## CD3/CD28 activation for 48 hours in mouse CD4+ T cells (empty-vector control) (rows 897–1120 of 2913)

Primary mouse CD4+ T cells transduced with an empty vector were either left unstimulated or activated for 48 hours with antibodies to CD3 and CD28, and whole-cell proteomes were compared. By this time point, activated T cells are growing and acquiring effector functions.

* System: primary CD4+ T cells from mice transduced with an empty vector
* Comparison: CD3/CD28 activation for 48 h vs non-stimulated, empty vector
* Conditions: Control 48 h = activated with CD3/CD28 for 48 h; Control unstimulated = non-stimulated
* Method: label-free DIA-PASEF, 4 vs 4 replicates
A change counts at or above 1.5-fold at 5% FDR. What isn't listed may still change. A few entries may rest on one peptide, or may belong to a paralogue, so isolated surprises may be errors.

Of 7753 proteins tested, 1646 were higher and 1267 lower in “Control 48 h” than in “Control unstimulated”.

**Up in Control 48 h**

| symbol | protein name | factor | consistent replicates |
| --- | --- | --- | --- |
| Edem1 | ER degradation-enhancing alpha-mannosidase-like protein 1 | 2.3× | 4/4 |
| Abhd11 | sn-1-specific diacylglycerol lipase ABHD11 | 2.3× | 4/4 |
| Tmem65 | Transmembrane protein 65 | 2.3× | 4/4 |
| Trav9-1 | T cell receptor alpha variable 9-1 | 2.3× | 2/2 |
| Dhrsx | Polyprenol dehydrogenase | 2.3× | 4/4 |
| Ggta1 | N-acetyllactosaminide alpha-1,3-galactosyltransferase | 2.3× | 4/4 |
| Sema4c | Semaphorin-4C | 2.3× | 4/4 |
| Mboat1 | Membrane-bound glycerophospholipid O-acyltransferase 1 | 2.3× | 4/4 |
| Sccpdh | Saccharopine dehydrogenase-like oxidoreductase | 2.3× | 4/4 |
| Nagpa | N-acetylglucosamine-1-phosphodiester alpha-N-acetylglucosaminidase | 2.3× | 4/4 |
| Atl2 | Atlastin-2 | 2.3× | 4/4 |
| Klhdc10 | Kelch domain-containing protein 10 | 2.3× | 4/4 |
| Relt | Tumor necrosis factor receptor superfamily member 19L | 2.3× | 4/4 |
| Bcat1 | Branched-chain-amino-acid aminotransferase, cytosolic | 2.3× | 4/4 |
| Sec24d | Sec24 related gene family, member D (S. cerevisiae) | 2.3× | 4/4 |
| Ormdl3 | ORM1-like protein 3 | 2.3× | 4/4 |
| Trub2 | Pseudouridylate synthase TRUB2, mitochondrial | 2.3× | 4/4 |
| Pdf | Peptide deformylase, mitochondrial | 2.3× | 4/4 |
| Tm2d2 | TM2 domain-containing protein 2 | 2.3× | 4/4 |
| Slc30a9 | Proton-coupled zinc antiporter SLC30A9, mitochondrial | 2.3× | 4/4 |
| Atp8b4 | Phospholipid-transporting ATPase | 2.3× | 4/4 |
| Dnajc16 | DnaJ homolog subfamily C member 16 | 2.3× | 4/4 |
| Clptm1l | Lipid scramblase CLPTM1L | 2.3× | 4/4 |
| Pacc1 | Proton-activated chloride channel | 2.3× | 4/4 |
| Tgoln1 | Trans-Golgi network integral membrane protein 1 | 2.3× | 4/4 |
| Colgalt1 | Procollagen galactosyltransferase 1 | 2.3× | 4/4 |
| Pdss2 | All trans-polyprenyl-diphosphate synthase PDSS2 | 2.3× | 4/4 |
| Slc12a2 | Solute carrier family 12 member 2 | 2.3× | 4/4 |
| Lmbrd1 | Lysosomal cobalamin transport escort protein LMBD1 | 2.3× | 4/4 |
| Mpc2 | Mitochondrial pyruvate carrier 2 | 2.3× | 4/4 |
| Ergic1 | Endoplasmic reticulum-Golgi intermediate compartment protein 1 | 2.3× | 4/4 |
| Yrdc | Threonylcarbamoyl-AMP synthase | 2.3× | 4/4 |
| Sppl2b | Signal peptide peptidase-like 2B | 2.3× | 4/4 |
| Eea1 | Early endosome antigen 1 | 2.3× | 4/4 |
| Snrnp35 | U11/U12 small nuclear ribonucleoprotein 35 kDa protein | 2.3× | 4/4 |
| Chst14 | Carbohydrate sulfotransferase 14 | 2.2× | 4/4 |
| Slc39a10 | Zinc transporter ZIP10 | 2.2× | 4/4 |
| Eogt | EGF domain-specific O-linked N-acetylglucosamine transferase | 2.2× | 4/4 |
| Slc7a6 | Y+L amino acid transporter 2 | 2.2× | 4/4 |
| Tor3a | Torsin-3A | 2.2× | 4/4 |
| Lats1 | Serine/threonine-protein kinase LATS1 | 2.2× | 4/4 |
| Hspa13 | Heat shock 70 kDa protein 13 | 2.2× | 4/4 |
| Tcf25 | Ribosome quality control complex subunit TCF25 | 2.2× | 4/4 |
| Ptpmt1 | Phosphatidylglycerophosphatase and protein-tyrosine phosphatase 1 | 2.2× | 4/4 |
| Col2a1 | Collagen alpha-1(II) chain | 2.2× | 4/4 |
| Znf277 | Zinc finger protein 277 | 2.2× | 4/4 |
| Chpf2 | Hexosyltransferase | 2.2× | 4/4 |
| Vkorc1l1 | Vitamin K epoxide reductase complex subunit 1-like protein 1 | 2.2× | 4/4 |
| Plcg2 | 1-phosphatidylinositol 4,5-bisphosphate phosphodiesterase gamma-2 | 2.2× | 4/4 |
| Dph6 | Diphthine--ammonia ligase | 2.2× | 4/4 |
| Kcna3 | Potassium voltage-gated channel subfamily A member 3 | 2.2× | 4/4 |
| Anapc11 | Anaphase-promoting complex subunit 11 | 2.2× | 4/4 |
| Ndufaf4 | NADH dehydrogenase [ubiquinone] 1 alpha subcomplex assembly factor 4 | 2.2× | 4/4 |
| Mapre2 | Microtubule-associated protein RP/EB family member 2 | 2.2× | 4/4 |
| Rnf145 | RING finger protein 145 | 2.2× | 4/4 |
| Tm2d3 | TM2 domain-containing protein 3 | 2.2× | 4/4 |
| Mlf2 | Myeloid leukemia factor 2 | 2.2× | 4/4 |
| Dna2 | DNA replication ATP-dependent helicase/nuclease DNA2 | 2.2× | 4/4 |
| Qsox2 | Sulfhydryl oxidase 2 | 2.2× | 4/4 |
| Q0VG49 | Uncharacterized protein C15orf61 homolog | 2.2× | 4/4 |
| Ncln | BOS complex subunit NCLN | 2.2× | 4/4 |
| Tmem131 | Transmembrane protein 131 | 2.2× | 4/4 |
| Coa8 | Cytochrome c oxidase assembly factor 8 | 2.2× | 4/4 |
| Hsd17b12 | Very-long-chain 3-oxoacyl-CoA reductase | 2.2× | 4/4 |
| Riok2 | Serine/threonine-protein kinase RIO2 | 2.2× | 4/4 |
| Itpkc | Inositol-trisphosphate 3-kinase C | 2.2× | 4/4 |
| Cyb5b | Cytochrome b5 type B | 2.2× | 4/4 |
| Gpr68 | G-protein coupled receptor 68 | 2.2× | 4/4 |
| Smcr8 | Guanine nucleotide exchange protein SMCR8 | 2.2× | 4/4 |
| H2-DMb1 | Class II histocompatibility antigen, M beta 1 chain | 2.2× | 4/4 |
| Relb | Transcription factor RelB | 2.2× | 4/4 |
| Dennd5a | DENN domain-containing protein 5A | 2.2× | 4/4 |
| Tomm40 | Mitochondrial import receptor subunit TOM40 homolog | 2.2× | 4/4 |
| Ptcd1 | Pentatricopeptide repeat-containing protein 1, mitochondrial | 2.2× | 4/4 |
| Agpat5 | 1-acyl-sn-glycerol-3-phosphate acyltransferase epsilon | 2.2× | 4/4 |
| Nip7 | 60S ribosome subunit biogenesis protein NIP7 homolog | 2.2× | 4/4 |
| Fxr2 | FMR1 autosomal homolog 2 | 2.2× | 4/4 |
| Polg2 | DNA polymerase subunit gamma-2 | 2.2× | 4/4 |
| Ostc | Oligosaccharyltransferase complex subunit OSTC | 2.2× | 4/4 |
| Lsg1 | Large subunit GTPase 1 homolog | 2.2× | 4/4 |
| Tmem41a | Transmembrane protein 41A | 2.2× | 4/4 |
| Tmem258 | Dolichyl-diphosphooligosaccharide--protein glycosyltransferase subunit TMEM258 | 2.2× | 4/4 |
| Saysd1 | SAYSvFN domain-containing protein 1 | 2.2× | 4/4 |
| Trdc | T cell receptor delta, constant region | 2.2× | 4/4 |
| Znhit6 | Box C/D snoRNA protein 1 | 2.2× | 4/4 |
| Adam9 | Disintegrin and metalloproteinase domain-containing protein 9 | 2.2× | 4/4 |
| Ngrn | Neugrin | 2.2× | 4/4 |
| Atrn | Attractin | 2.2× | 4/4 |
| Lrrk1 | Leucine-rich repeat serine/threonine-protein kinase 1 | 2.2× | 4/4 |
| Irf8 | Interferon regulatory factor 8 | 2.2× | 4/4 |
| Minpp1 | Multiple inositol polyphosphate phosphatase 1 | 2.2× | 4/4 |
| Atp11a | Phospholipid-transporting ATPase IH | 2.2× | 4/4 |
| Tmem131l | Transmembrane protein 131-like | 2.2× | 4/4 |
| Krtcap2 | Dolichyl-diphosphooligosaccharide--protein glycosyltransferase subunit KCP2 | 2.2× | 4/4 |
| Lpgat1 | Acyl-CoA:lysophosphatidylglycerol acyltransferase 1 | 2.2× | 4/4 |
| Zdhhc21 | Palmitoyltransferase ZDHHC21 | 2.2× | 4/4 |
| Txndc11 | Thioredoxin domain-containing protein 11 | 2.2× | 4/4 |
| Cldnd1 | Claudin domain-containing protein 1 | 2.2× | 4/4 |
| Mrpl51 | Large ribosomal subunit protein mL51 | 2.2× | 4/4 |
| Prodh | Proline dehydrogenase 1, mitochondrial | 2.2× | 4/4 |
| Bscl2 | Seipin | 2.2× | 4/4 |
| Usp33 | Ubiquitin carboxyl-terminal hydrolase 33 | 2.2× | 4/4 |
| Prrc2b | Proline-rich coiled-coil 2B | 2.2× | 4/4 |
| Gtf3a | Transcription factor IIIA | 2.2× | 4/4 |
| Morf4l2 | Mortality factor 4-like protein 2 | 2.2× | 4/4 |
| Extl3 | Exostoses (Multiple)-like 3 | 2.1× | 4/4 |
| Gnl2 | Nucleolar GTP-binding protein 2 | 2.1× | 4/4 |
| Higd1a | HIG1 domain family member 1A, mitochondrial | 2.1× | 4/4 |
| Mrm3 | rRNA methyltransferase 3, mitochondrial | 2.1× | 4/4 |
| Tdrkh | Tudor and KH domain-containing protein | 2.1× | 4/4 |
| Sdad1 | Protein SDA1 homolog | 2.1× | 4/4 |
| Spin4 | Spindlin-4 | 2.1× | 4/4 |

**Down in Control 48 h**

| gene | protein name | factor | consistent replicates |
| --- | --- | --- | --- |
| Fam221a | Protein FAM221A | 2.2× | 2/2 |
| Pitpnc1 | Cytoplasmic phosphatidylinositol transfer protein 1 | 2.2× | 4/4 |
| Khnyn | Protein KHNYN | 2.2× | 4/4 |
| Prkar2b | cAMP-dependent protein kinase type II-beta regulatory subunit | 2.2× | 2/2 |
| Ltb | Lymphotoxin-beta | 2.2× | 4/4 |
| Csk | Tyrosine-protein kinase CSK | 2.2× | 4/4 |
| Adprh | ADP-ribosylhydrolase ARH1 | 2.2× | 4/4 |
| Coro1b | Coronin-1B | 2.2× | 4/4 |
| Ccs | Copper chaperone for superoxide dismutase | 2.2× | 4/4 |
| Bles03 | UPF0696 protein C11orf68 homolog | 2.1× | 4/4 |
| Ndufb11 | NADH dehydrogenase [ubiquinone] 1 beta subcomplex subunit 11, mitochondrial | 2.1× | 4/4 |
| Abcd1 | ATP-binding cassette sub-family D member 1 | 2.1× | 4/4 |
| Irgq | Immunity-related GTPase family Q protein | 2.1× | 4/4 |
| Pkn1 | Serine/threonine-protein kinase N1 | 2.1× | 4/4 |
| Dnmbp | Dynamin-binding protein | 2.1× | 4/4 |
| Evi2b | Protein EVI2B | 2.1× | 4/4 |
| Nin | Ninein | 2.1× | 4/4 |
| Fcho1 | F-BAR domain only protein 1 | 2.1× | 4/4 |
| Ppt1 | Palmitoyl-protein thioesterase 1 | 2.1× | 4/4 |
| Itpkb | Kinase | 2.1× | 4/4 |
| Nek1 | Serine/threonine-protein kinase Nek1 | 2.1× | 4/4 |
| Lig1 | DNA ligase | 2.1× | 4/4 |
| Lancl1 | Glutathione S-transferase LANCL1 | 2.1× | 4/4 |
| Ptpn22 | Tyrosine-protein phosphatase non-receptor type 22 | 2.1× | 4/4 |
| Tbca | Tubulin-specific chaperone A | 2.1× | 4/4 |
| Mcrip1 | Mapk-regulated corepressor-interacting protein 1 | 2.1× | 4/4 |
| Asf1b | Histone chaperone ASF1B | 2.1× | 4/4 |
| Trbv31 | T cell receptor beta, variable 31 | 2.1× | 4/4 |
| Cd3d | T-cell surface glycoprotein CD3 delta chain | 2.1× | 4/4 |
| Inpp1 | Inositol polyphosphate 1-phosphatase | 2.1× | 4/4 |
| Pebp1 | Phosphatidylethanolamine-binding protein 1 | 2.1× | 4/4 |
| Coro1a | Coronin-1A | 2.1× | 4/4 |
| Rhoh | Rho-related GTP-binding protein RhoH | 2.1× | 4/4 |
| Aak1 | AP2-associated protein kinase 1 | 2.1× | 4/4 |
| Ssbp2 | Single-stranded DNA-binding protein 2 | 2.1× | 4/4 |
| Cmc2 | COX assembly mitochondrial protein 2 homolog | 2.1× | 4/4 |
| Pclaf | PCNA-associated factor | 2.1× | 4/4 |
| Trim14 | Tripartite motif-containing protein 14 | 2.1× | 4/4 |
| Itgb1bp1 | Integrin beta-1-binding protein 1 | 2.1× | 4/4 |
| Sla2 | Src-like-adapter 2 | 2.1× | 3/3 |
| Cc2d1b | Coiled-coil and C2 domain-containing protein 1B | 2.1× | 4/4 |
| Ube2d3 | Ubiquitin-conjugating enzyme E2 D3 | 2.1× | 4/4 |
| Tox | Thymocyte selection-associated high mobility group box protein TOX | 2.1× | 3/3 |
| Madd | MAP kinase-activating death domain protein | 2.1× | 4/4 |
| Eml2 | Echinoderm microtubule-associated protein-like 2 | 2.1× | 4/4 |
| Ube2n | Ubiquitin-conjugating enzyme E2 N | 2.1× | 4/4 |
| Ldhb | L-lactate dehydrogenase B chain | 2.1× | 4/4 |
| Elf1 | ETS-related transcription factor Elf-1 | 2.1× | 4/4 |
| Grin3b | Glutamate receptor | 2.1× | 4/4 |
| Acox3 | Peroxisomal acyl-coenzyme A oxidase 3 | 2.1× | 4/4 |
| Sh2d3c | SH2 domain-containing protein 3C | 2.1× | 4/4 |
| Sh3kbp1 | SH3 domain-containing kinase-binding protein 1 | 2.1× | 4/4 |
| Sh2d1a | SH2 domain-containing protein 1A | 2.1× | 4/4 |
| Phyh | Phytanoyl-CoA dioxygenase, peroxisomal | 2.1× | 4/4 |
| Gramd3 | GRAM domain containing 3 | 2.1× | 4/4 |
| Sri | Sorcin | 2.1× | 4/4 |
| Ufm1 | Ubiquitin-fold modifier 1 | 2.1× | 4/4 |
| Msn | Moesin | 2.1× | 4/4 |
| Psip1 | PC4 and SFRS1-interacting protein | 2.1× | 4/4 |
| Rapgef6 | Rap guanine nucleotide exchange factor (GEF) 6 | 2.1× | 4/4 |
| Fen1 | Flap endonuclease 1 | 2.1× | 4/4 |
| Rbks | Ribokinase | 2.1× | 4/4 |
| Btf3l4 | Transcription factor BTF3 homolog 4 | 2.1× | 4/4 |
| Zfp41 | Zinc finger protein 41 | 2.1× | 3/3 |
| Hivep2 | Transcription factor HIVEP2 | 2.1× | 3/3 |
| Card6 | Caspase recruitment domain family, member 6 | 2.1× | 2/2 |
| Htatsf1 | 17S U2 SnRNP complex component HTATSF1 | 2.1× | 4/4 |
| Hmgb2 | High mobility group protein B2 | 2.1× | 4/4 |
| Mroh1 | Maestro heat-like repeat-containing protein family member 1 | 2.1× | 4/4 |
| Hexb | Beta-hexosaminidase subunit beta | 2.1× | 4/4 |
| Drap1 | Dr1-associated corepressor | 2.1× | 4/4 |
| Galm | Galactose mutarotase | 2.1× | 4/4 |
| Ikbke | Inhibitor of nuclear factor kappa-B kinase subunit epsilon | 2.1× | 4/4 |
| Uvssa | UV-stimulated scaffold protein A | 2.1× | 4/4 |
| Prkar1a | cAMP-dependent protein kinase type I-alpha regulatory subunit | 2.1× | 4/4 |
| Cdca3 | Cell division cycle-associated protein 3 | 2× | 4/4 |
| Cep55 | Centrosomal protein of 55 kDa | 2× | 4/4 |
| Ttc33 | Tetratricopeptide repeat protein 33 | 2× | 4/4 |
| Pym1 | Partner of Y14 and mago | 2× | 4/4 |
| Pask | PAS domain-containing serine/threonine-protein kinase | 2× | 4/4 |
| Ubn1 | Ubinuclein-1 | 2× | 4/4 |
| Dpysl2 | Dihydropyrimidinase-related protein 2 | 2× | 4/4 |
| Crkl | Crk-like protein | 2× | 4/4 |
| Pfdn1 | Prefoldin subunit 1 | 2× | 4/4 |
| Arhgap25 | Rho GTPase-activating protein 25 | 2× | 4/4 |
| Terf1 | Telomeric repeat-binding factor 1 | 2× | 4/4 |
| Arhgef6 | Rho guanine nucleotide exchange factor 6 | 2× | 4/4 |
| Adh5 | Alcohol dehydrogenase class-3 | 2× | 4/4 |
| Septin1 | Septin-1 | 2× | 4/4 |
| Arhgef1 | Rho guanine nucleotide exchange factor (GEF) 1 | 2× | 4/4 |
| Was | Actin nucleation-promoting factor WAS | 2× | 4/4 |
| Trbc1 | T cell receptor beta, constant region 1 | 2× | 4/4 |
| Plin3 | Perilipin-3 | 2× | 4/4 |
| Psmb9 | Proteasome subunit beta | 2× | 4/4 |
| Serf2 | Small EDRK-rich factor 2 | 2× | 4/4 |
| Unc93b1 | Protein unc-93 homolog B1 | 2× | 4/4 |
| Pou2f1 | POU domain protein | 2× | 4/4 |
| Hacl1 | 2-hydroxyacyl-CoA lyase 1 | 2× | 4/4 |
| Mat2b | Methionine adenosyltransferase 2 subunit beta | 2× | 4/4 |
| Mpst | 3-mercaptopyruvate sulfurtransferase | 2× | 4/4 |
| Tsc22d4 | TSC22 domain family protein 4 | 2× | 4/4 |
| Stat2 | Signal transducer and activator of transcription | 2× | 4/4 |
| Nudt4 | Diphosphoinositol polyphosphate phosphohydrolase 2 | 2× | 4/4 |
| Tnik | Traf2 and NCK-interacting protein kinase | 2× | 4/4 |
| Dguok | Deoxyguanosine kinase, mitochondrial | 2× | 4/4 |
| Iqgap2 | Ras GTPase-activating-like protein IQGAP2 | 2× | 4/4 |
| Hdac8 | Histone deacetylase 8 | 2× | 4/4 |
| Crtc1 | CREB-regulated transcription coactivator 1 | 2× | 4/4 |
| Ahcyl2 | S-adenosylhomocysteine hydrolase-like 2 | 2× | 4/4 |
| Macroh2a1 | Core histone macro-H2A.1 | 2× | 4/4 |
| Faf1 | FAS-associated factor 1 | 2× | 4/4 |
| Ing3 | Inhibitor of growth protein 3 | 2× | 4/4 |